## Salivary small molecules in people living with HIV on antiretroviral therapy versus uninfected adults (HILIC LC-MS, positive mode)

Whole saliva from adults living with HIV and receiving combination antiretroviral therapy was compared with saliva from uninfected adults, using untargeted hydrophilic-interaction LC-MS in positive ion mode. The study asked how chronic, treated HIV infection alters metabolism in the oral mucosa, with particular interest in polyamines such as putrescine, which are made from ornithine by ornithine decarboxylase and have been linked to T cell dysfunction. Identifications are putative, based on mass and fragmentation spectra.

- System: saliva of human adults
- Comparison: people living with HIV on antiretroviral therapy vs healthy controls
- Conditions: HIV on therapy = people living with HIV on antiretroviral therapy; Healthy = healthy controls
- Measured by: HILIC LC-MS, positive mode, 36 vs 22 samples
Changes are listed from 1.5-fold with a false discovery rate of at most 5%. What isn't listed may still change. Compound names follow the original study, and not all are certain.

Of 155 compounds tested, 1 was higher and 3 lower in “HIV on therapy” than in “Healthy”.

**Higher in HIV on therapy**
metabolite,factor
Xanthine,2.7x

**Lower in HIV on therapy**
compound,factor
N-Stearoyl GABA,3.2x
N-Oleoyl GABA,2.5x
Linoelaidic acid,2.4x

Xanthine, a purine breakdown product, shows the largest rise. The stearoyl and oleoyl conjugates of GABA and linoelaidic acid fall. Saliva composition depends on diet, smoking, oral hygiene products, oral microbes and medication as well as host metabolism, and the groups may differ in these factors, so the differences need not come directly from infection.